Title: Serum metabolites in mice after cecal ligation and puncture versus sham surgery, both given 13C-serine

Cecal ligation and puncture (CLP) is a standard mouse model of polymicrobial sepsis. Part of the cecum is tied off and pierced so that gut bacteria leak into the abdomen. Sham animals undergo the same surgery without ligation or puncture. Both groups here received saline and the antibiotic imipenem/cilastatin, were gavaged with isotope-labelled 13C3-serine at 6 and 18 hours, and had serum collected 24 hours after surgery.

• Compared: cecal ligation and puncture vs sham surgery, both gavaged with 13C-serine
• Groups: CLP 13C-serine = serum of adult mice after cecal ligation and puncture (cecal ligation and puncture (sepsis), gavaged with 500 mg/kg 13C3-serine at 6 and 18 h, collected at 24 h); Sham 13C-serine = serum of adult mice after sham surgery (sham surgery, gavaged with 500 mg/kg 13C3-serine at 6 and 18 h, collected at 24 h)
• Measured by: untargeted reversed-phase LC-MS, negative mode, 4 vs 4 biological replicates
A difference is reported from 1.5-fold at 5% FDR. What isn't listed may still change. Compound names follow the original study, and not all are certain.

Of 47 compounds tested, 3 were higher and 3 lower in “CLP 13C-serine” than in “Sham 13C-serine”.

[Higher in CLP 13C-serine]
molecule	fold_change	q
N-Glycolylneuraminic acid	140×	0.0004
Itaconic acid	10×	0.003
Uracil	3×	0.01

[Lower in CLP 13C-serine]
compound	fold_change	q
Taurocholic acid	770×	0.004
2-Oxoglutaric acid	2.4×	0.03
Fumaric acid	2.4×	0.03

Itaconic acid, which activated macrophages make via the enzyme ACOD1 (IRG1), is higher after CLP, as expected for a strong inflammatory response. Free N-glycolylneuraminic acid, a sialic acid made by mice but not humans, is also higher, which fits the release of sialic acids from glycoproteins during sepsis. Taurocholic acid is far lower, and two citric-acid-cycle intermediates, 2-oxoglutarate and fumarate, are modestly lower; serum bile acids depend strongly on feeding and gut function, which CLP disturbs.